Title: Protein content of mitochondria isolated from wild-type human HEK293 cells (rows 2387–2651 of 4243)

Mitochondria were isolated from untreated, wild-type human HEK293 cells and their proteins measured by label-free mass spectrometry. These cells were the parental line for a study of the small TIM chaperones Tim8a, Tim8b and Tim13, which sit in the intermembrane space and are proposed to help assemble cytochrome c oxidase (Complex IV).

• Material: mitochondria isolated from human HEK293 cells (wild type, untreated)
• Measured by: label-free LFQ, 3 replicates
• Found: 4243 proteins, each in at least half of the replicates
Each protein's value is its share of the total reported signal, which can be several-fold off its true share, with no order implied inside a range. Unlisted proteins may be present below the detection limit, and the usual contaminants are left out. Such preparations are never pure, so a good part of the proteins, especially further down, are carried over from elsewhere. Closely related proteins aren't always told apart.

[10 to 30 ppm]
• ABCB8 [Q9NUT2]	annotated in: mitochondrion
• ACACA [Q13085]	annotated in: cytoplasm and cytosol
• ACAD8 [Q9UKU7]	annotated in: mitochondrion
• ADAM15 [Q13444]	annotated in: endomembrane system and cell junction
• ADAM17 [P78536]	annotated in: cell membrane
• ADAM9 [Q13443]	annotated in: cell membrane and secreted
• ADIPOR1 [Q96A54]	annotated in: cell membrane
• ADISSP [Q9GZN8]	annotated in: secreted
• AFG1L [Q8WV93]	annotated in: mitochondrion
• AGFG1 [P52594]	annotated in: nucleus and cytoplasmic vesicle
• AGPAT4 [Q9NRZ5]	annotated in: endoplasmic reticulum
• AHCYL1 [O43865]	annotated in: endoplasmic reticulum and cytoplasm
• ALG11 [Q2TAA5]	annotated in: endoplasmic reticulum
• ALG2 [Q9H553]	annotated in: endoplasmic reticulum
• ALG6 [Q9Y672]	annotated in: endoplasmic reticulum
• ALKBH1 [Q13686]	annotated in: nucleus and mitochondrion
• ANKFY1 [Q9P2R3]	annotated in: cytoplasm and endosome membrane
• ANKRD46 [Q86W74]	annotated in: membrane
• APEH [P13798]	annotated in: cytoplasm
• ARF4 [P18085]	annotated in: Golgi and membrane
• ARFIP1 [P53367]	annotated in: Golgi
• ARL1 [P40616]	annotated in: Golgi and membrane
• ARL15 [Q9NXU5]
• ARMCX2 [Q7L311]	annotated in: mitochondrion
• ARPC5 [O15511]	annotated in: cytoplasm and cytoskeleton
• ATP13A3 [Q9H7F0]	annotated in: recycling endosome membrane and early endosome membrane
• ATP2C1 [P98194]	annotated in: Golgi
• ATXN10 [Q9UBB4]	annotated in: cytoplasm and perinuclear region
• B3GALT6 [Q96L58]	annotated in: Golgi
• BAG3 [O95817]	annotated in: nucleus and cytoplasm
• BLVRA [P53004]	annotated in: cytoplasm and cytosol
• BORCS5 [Q969J3]	annotated in: lysosome
• BORCS6 [Q96GS4]	annotated in: lysosome
• BRI3BP [Q8WY22]	annotated in: mitochondrion
• BRK1 [Q8WUW1]	annotated in: cytoplasm and cytoskeleton
• C6orf120 [Q7Z4R8]	annotated in: secreted
• CANT1 [Q8WVQ1]	annotated in: endoplasmic reticulum and Golgi
• CCNYL1 [Q8N7R7]	annotated in: cell membrane
• CCZ1/CCZ1B [P86791]	annotated in: lysosome
• CD46 [P15529]	annotated in: cytoplasmic vesicle and secretory vesicle
• CDC37 [Q16543]	annotated in: cytoplasm
• CDCA3 [Q99618]	annotated in: cytoplasm and cytosol
• CDIPT [O14735]	annotated in: endoplasmic reticulum and cell membrane
• CELF1 [Q92879]	annotated in: nucleus and cytoplasm
• CENPV [Q7Z7K6]	annotated in: chromosome and centromere
• CEP170 [Q5SW79]	annotated in: cytoplasm and cytoskeleton
• CHCHD10 [Q8WYQ3]	annotated in: mitochondrion
• CKAP2 [Q8WWK9]	annotated in: cytoplasm and cytoskeleton
• CKS1B [P61024]
• CLN5 [O75503]	annotated in: lysosome and membrane
• CMPK1 [P30085]	annotated in: nucleus and cytoplasm
• CNBP [P62633]	annotated in: nucleus and cytoplasm
• CNNM4 [Q6P4Q7]	annotated in: cell membrane
• COA5 [Q86WW8]
• COPE [O14579]	annotated in: cytoplasm and Golgi
• COPS4 [Q9BT78]	annotated in: cytoplasm and nucleus
• CORO1B [Q9BR76]	annotated in: cytoplasm and cytoskeleton
• COX16 [Q9P0S2]	annotated in: mitochondrion
• COX18 [Q8N8Q8]	annotated in: mitochondrion
• CPSF6 [Q16630]	annotated in: nucleus and nucleoplasm
• CRAT [P43155]	annotated in: endoplasmic reticulum and peroxisome
• CRKL [P46109]
• CSNK1E [P49674]	annotated in: cytoplasm and nucleus
• CUL7 [Q14999]	annotated in: cytoplasm and cytoskeleton
• DDAH1 [O94760]
• DIPK2A [Q8NDZ4]	annotated in: cytoplasmic vesicle and copi-coated vesicle
• DNAJB1 [P25685]	annotated in: cytoplasm and nucleus
• DNAJC8 [O75937]	annotated in: nucleus
• DOCK11 [Q5JSL3]
• DPM3 [Q9P2X0]	annotated in: endoplasmic reticulum
• DSC2 [Q02487]	annotated in: cell membrane and cell junction
• EBNA1BP2 [Q99848]	annotated in: nucleus and nucleolus
• ECPAS [Q5VYK3]	annotated in: endoplasmic reticulum and endosome
• EDEM3 [Q9BZQ6]	annotated in: endoplasmic reticulum
• EDF1 [O60869]	annotated in: cytoplasm and nucleus
• EFNA5 [P52803]	annotated in: cell membrane and membrane
• EFR3B [Q9Y2G0]	annotated in: cell membrane and cytoplasm
• EHHADH [Q08426]	annotated in: peroxisome
• EIF2AK2 [P19525]	annotated in: cytoplasm and nucleus
• EIF3H [O15372]	annotated in: cytoplasm
• EIF5 [P55010]	annotated in: cytoplasm
• ERLEC1 [Q96DZ1]	annotated in: endoplasmic reticulum
• EXOC6 [Q8TAG9]	annotated in: cytoplasm and perinuclear region
• F11R [Q9Y624]	annotated in: cell junction and tight junction
• FAM185A [Q8N0U4]
• FAM20B [O75063]	annotated in: Golgi
• FAM210A [Q96ND0]	annotated in: membrane and mitochondrion
• FDX2 [Q6P4F2]	annotated in: mitochondrion
• FTSJ1 [Q9UET6]	annotated in: cytoplasm and nucleus
• FYCO1 [Q9BQS8]	annotated in: cytoplasmic vesicle and autophagosome
• G3BP2 [Q9UN86]	annotated in: cytoplasm and stress granule
• G6PC3 [Q9BUM1]	annotated in: endoplasmic reticulum
• GDI1 [P31150]	annotated in: cytoplasm and Golgi
• GFPT1 [Q06210]
• GLB1L2 [Q8IW92]	annotated in: secreted
• GNAO1 [P09471]	annotated in: cell membrane and membrane
• GOSR2 [O14653]	annotated in: Golgi and endoplasmic reticulum
• GOT1 [P17174]	annotated in: cytoplasm
• GPAM [Q9HCL2]	annotated in: mitochondrion
• GPR89B/GPR89A [P0CG08]	annotated in: Golgi
• GRWD1 [Q9BQ67]	annotated in: nucleus and nucleolus
• GSK3B [P49841]	annotated in: cytoplasm and nucleus
• HBS1L [Q9Y450]	annotated in: cytoplasm
• HERC1 [Q15751]	annotated in: membrane and cytoplasm
• HSPA4L [O95757]	annotated in: cytoplasm and nucleus
• HUWE1 [Q7Z6Z7]	annotated in: cytoplasm and nucleus
• HYCC1 [Q9BYI3]	annotated in: cytoplasm and cytosol
• IGSF3 [O75054]	annotated in: membrane
• INA [Q16352]
• IPO4 [Q8TEX9]	annotated in: cytoplasm and nucleus
• ITGA1 [P56199]	annotated in: membrane
• ITGA5 [P08648]	annotated in: cell membrane and cell junction
• ITPA [Q9BY32]	annotated in: cytoplasm
• JAGN1 [Q8N5M9]	annotated in: endoplasmic reticulum
• KCTD12 [Q96CX2]	annotated in: presynaptic cell membrane and postsynaptic cell membrane
• KCTD3 [Q9Y597]	annotated in: cell membrane
• LASP1 [Q14847]	annotated in: cytoplasm and cell cortex
• LEMD3 [Q9Y2U8]	annotated in: nucleus
• LIAS [O43766]	annotated in: mitochondrion
• LRRC8E [Q6NSJ5]	annotated in: cell membrane and endoplasmic reticulum
• MAT2A [P31153]
• MAZ [P56270]	annotated in: nucleus
• MCEE [Q96PE7]	annotated in: mitochondrion
• MCM2 [P49736]	annotated in: nucleus and chromosome
• MCUR1 [Q96AQ8]	annotated in: mitochondrion
• MED13 [Q9UHV7]	annotated in: nucleus
• MGRN1 [O60291]	annotated in: early endosome and cytoplasm
• MMP15 [P51511]	annotated in: membrane
• MOXD1 [Q6UVY6]	annotated in: endoplasmic reticulum
• MTA1 [Q13330]	annotated in: nucleus and cytoplasm
• MTERF1 [Q99551]	annotated in: mitochondrion
• MTFMT [Q96DP5]	annotated in: mitochondrion
• MTG2 [Q9H4K7]	annotated in: mitochondrion
• MTRES1 [Q9P0P8]	annotated in: mitochondrion
• MYO1E [Q12965]	annotated in: cytoplasm and cytoskeleton
• NAA10 [P41227]	annotated in: cytoplasm and nucleus
• NASP [P49321]	annotated in: cytoplasm and nucleus
• NCAPG [Q9BPX3]	annotated in: nucleus and cytoplasm
• NIF3L1 [Q9GZT8]	annotated in: cytoplasm and nucleus
• NRCAM [Q92823]	annotated in: cell membrane and cell projection
• NUFIP2 [Q7Z417]	annotated in: nucleus and cytoplasm
• NUTF2 [P61970]	annotated in: cytoplasm and cytosol
• OBSL1 [O75147]	annotated in: cytoplasm and cytoskeleton
• OGT [O15294]	annotated in: nucleus and cytoplasm
• PAFAH1B1 [P43034]	annotated in: cytoplasm and cytoskeleton
• PAFAH1B2 [P68402]	annotated in: cytoplasm
• PAFAH1B3 [Q15102]	annotated in: cytoplasm
• PAK2 [Q13177]	annotated in: cytoplasm and nucleus
• PCBD2 [Q9H0N5]
• PDCD11 [Q14690]	annotated in: nucleus and nucleolus
• PFKM [P08237]	annotated in: cytoplasm
• PIEZO1 [Q92508]	annotated in: endoplasmic reticulum and cell membrane
• PKMYT1 [Q99640]	annotated in: endoplasmic reticulum and Golgi
• PLD6 [Q8N2A8]	annotated in: mitochondrion and Golgi
• PLPBP [O94903]
• PNPLA8 [Q9NP80]	annotated in: endoplasmic reticulum and mitochondrion
• PODXL2 [Q9NZ53]	annotated in: membrane
• POGLUT1 [Q8NBL1]	annotated in: endoplasmic reticulum
• POLR2B [P30876]	annotated in: nucleus
• POM121 [Q96HA1]	annotated in: nucleus and nuclear pore complex
• PPAT [Q06203]
• PPP1R9A [Q9ULJ8]	annotated in: cytoplasm and cytoskeleton
• PPP5C [P53041]	annotated in: nucleus and cytoplasm
• PRELID3B [Q9Y3B1]
• PSMA3 [P25788]	annotated in: cytoplasm and nucleus
• PSMB4 [P28070]	annotated in: cytoplasm and nucleus
• PSMC3 [P17980]	annotated in: cytoplasm and nucleus
• PSMD4 [P55036]
• PSMD8 [P48556]
• PTCD2 [Q8WV60]	annotated in: mitochondrion
• PTPRA [P18433]	annotated in: cell membrane and cell junction
• PTRH1 [Q86Y79]
• PTTG1IP [P53801]	annotated in: membrane and cytoplasm
• QPCTL [Q9NXS2]	annotated in: Golgi
• RAB12 [Q6IQ22]	annotated in: recycling endosome membrane and lysosome
• RAB31 [Q13636]	annotated in: Golgi and early endosome
• RAB38 [P57729]	annotated in: cell membrane and melanosome
• RABL3 [Q5HYI8]
• RAC3 [P60763]	annotated in: cytoplasm and endomembrane system
• RAD23B [P54727]	annotated in: nucleus and cytoplasm
• RAP2B [P61225]	annotated in: recycling endosome membrane
• RBMS1/RBMS3 [P29558]	annotated in: nucleus
• RETREG3 [Q86VR2]	annotated in: endoplasmic reticulum
• RFC5 [P40937]	annotated in: nucleus
• RIF1 [Q5UIP0]	annotated in: nucleus and chromosome
• RNPS1 [Q15287]	annotated in: nucleus and cytoplasm
• RPA3 [P35244]	annotated in: nucleus
• RPIA [P49247]
• RPL7L1 [Q6DKI1]
• RPS6KA3 [P51812]	annotated in: nucleus and cytoplasm
• RRAGA [Q7L523]	annotated in: cytoplasm and nucleus
• RSAD1 [Q9HA92]	annotated in: mitochondrion
• SCAMP1 [O15126]	annotated in: Golgi and recycling endosome membrane
• SDHAF1 [A6NFY7]	annotated in: mitochondrion
• SEC16A [O15027]	annotated in: endoplasmic reticulum and Golgi
• SFT2D3 [Q587I9]	annotated in: membrane
• SHKBP1 [Q8TBC3]	annotated in: lysosome
• SLC1A4 [P43007]	annotated in: membrane and melanosome
• SLC25A30 [Q5SVS4]	annotated in: mitochondrion
• SLC35B2 [Q8TB61]	annotated in: Golgi
• SLC39A6 [Q13433]	annotated in: cell membrane and cell projection
• SLC44A1 [Q8WWI5]	annotated in: cell membrane and mitochondrion
• SMIM8 [Q96KF7]	annotated in: membrane
• SNRPF [P62306]	annotated in: cytoplasm and cytosol
• SNRPG/SNRPGP15 [P62308]	annotated in: cytoplasm and cytosol
• SNTB1 [Q13884]	annotated in: cell membrane and sarcolemma
• SNW1 [Q13573]	annotated in: nucleus
• SNX11 [Q9Y5W9]	annotated in: cell membrane and endosome
• SNX12 [Q9UMY4]	annotated in: membrane
• SNX5 [Q9Y5X3]	annotated in: endosome and early endosome
• SNX6 [Q9UNH7]	annotated in: early endosome and early endosome membrane
• SNX9 [Q9Y5X1]	annotated in: cytoplasmic vesicle membrane and cell membrane
• SON [P18583]	annotated in: nucleus
• SORT1 [Q99523]	annotated in: Golgi and endosome membrane
• SQSTM1 [Q13501]	annotated in: cytoplasmic vesicle and autophagosome
• SRP72 [O76094]	annotated in: cytoplasm and endoplasmic reticulum
• STAG2 [Q8N3U4]	annotated in: nucleus and chromosome
• STAM [Q92783]	annotated in: cytoplasm and early endosome membrane
• STARD7 [Q9NQZ5]	annotated in: mitochondrion
• STK24 [Q9Y6E0]	annotated in: cytoplasm and nucleus
• STX16 [O14662]	annotated in: Golgi and cytoplasm
• STX5 [Q13190]	annotated in: endoplasmic reticulum and Golgi
• SYAP1 [Q96A49]	annotated in: cytoplasm and perinuclear region
• SYNGR2 [O43760]	annotated in: cytoplasmic vesicle membrane and cytoplasmic vesicle
• TAOK2 [Q9UL54]	annotated in: cytoplasmic vesicle membrane and cytoplasm
• TFG [Q92734]	annotated in: endoplasmic reticulum
• TMED1 [Q13445]	annotated in: cell membrane and endoplasmic reticulum
• TMEM14C [Q9P0S9]	annotated in: mitochondrion
• TMEM201 [Q5SNT2]	annotated in: nucleus and cytoplasm
• TMEM209 [Q96SK2]	annotated in: membrane and nucleus
• TMEM63A [O94886]	annotated in: lysosome and early endosome membrane
• TMUB1 [Q9BVT8]	annotated in: membrane and postsynaptic cell membrane
• TMX4 [Q9H1E5]	annotated in: nucleus and endoplasmic reticulum
• TNIK [Q9UKE5]	annotated in: nucleus and cytoplasm
• TOMM34 [Q15785]	annotated in: cytoplasm and mitochondrion
• TPM2 [P07951]	annotated in: cytoplasm and cytoskeleton
• TPX2 [Q9ULW0]	annotated in: nucleus and cytoplasm
• TRA2A [Q13595]	annotated in: nucleus
• TRMT1 [Q9NXH9]	annotated in: mitochondrion and nucleus
• TRMT112 [Q9UI30]	annotated in: nucleus and nucleoplasm
• TRMT5 [Q32P41]	annotated in: mitochondrion and nucleus
• TUBB6 [Q9BUF5]	annotated in: cytoplasm and cytoskeleton
• TWF2 [Q6IBS0]	annotated in: cytoplasm and cytoskeleton
• TXLNA [P40222]
• TXNDC17 [Q9BRA2]	annotated in: cytoplasm
• U2SURP [O15042]	annotated in: nucleus
• UACA [Q9BZF9]	annotated in: nucleus and cytoplasm
• UBA2 [Q9UBT2]	annotated in: cytoplasm and nucleus
• UBE2E1/UBE2E2/UBE2E3 [P51965]	annotated in: nucleus
• UBE2T [Q9NPD8]	annotated in: nucleus
• USP33 [Q8TEY7]	annotated in: cytoplasm and perinuclear region
• VBP1 [P61758]	annotated in: cytoplasm and nucleus
• VKORC1L1 [Q8N0U8]	annotated in: endoplasmic reticulum
• VMP1 [Q96GC9]	annotated in: endoplasmic reticulum and cell membrane
• VPS33A [Q96AX1]	annotated in: cytoplasmic vesicle and late endosome membrane
• WASF2 [Q9Y6W5]	annotated in: cytoplasm and cytoskeleton
• WDR45B [Q5MNZ6]	annotated in: preautophagosomal structure and lysosome
• WDR5 [P61964]	annotated in: nucleus
• XRCC1 [P18887]	annotated in: nucleus and chromosome
• XXYLT1 [Q8NBI6]	annotated in: endoplasmic reticulum
• YTHDC2 [Q9H6S0]	annotated in: cytoplasm and perinuclear region
• ZC3H15 [Q8WU90]	annotated in: cytoplasm and nucleus
• ZDHHC5 [Q9C0B5]	annotated in: cell membrane and synapse
• ZNF207 [O43670]	annotated in: nucleus and chromosome
• ZW10 [O43264]	annotated in: cytoplasm and endoplasmic reticulum